**ATP synthase epsilon chain (atpC) in Staphylococcus aureus**

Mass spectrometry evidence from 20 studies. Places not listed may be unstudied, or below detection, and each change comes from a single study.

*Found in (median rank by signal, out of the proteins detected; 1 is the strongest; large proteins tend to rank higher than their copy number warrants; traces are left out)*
  cultured cells: rank 430 of 1400 (17 studies, middle half 340 to 560)

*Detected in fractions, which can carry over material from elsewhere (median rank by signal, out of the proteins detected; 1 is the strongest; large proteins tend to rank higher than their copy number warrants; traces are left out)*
  cultured cells, cell surface: rank 110 of 560 (1 study)

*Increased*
  Stk1 (pknB) disruption vs control sdrE disruption [Staphylococcus aureus USA300 JE2 transposon mutants grown overnight in Todd Hewitt broth]: 2× (n=4)
  monensin-resistant mutant 2 vs susceptible parent strain [Staphylococcus aureus USA300 JE2 strains grown in Mueller-Hinton broth]: 1.3× (n=2)
  growth in milk vs growth on bovine serum [Staphylococcus aureus JE2 (MRSA) cultures grown on agar]: 1.8× (n=5)

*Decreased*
  crizotinib (0.5x MIC, 2 h) vs untreated [S. aureus Newman cultured in TSB]: 2× (n=3)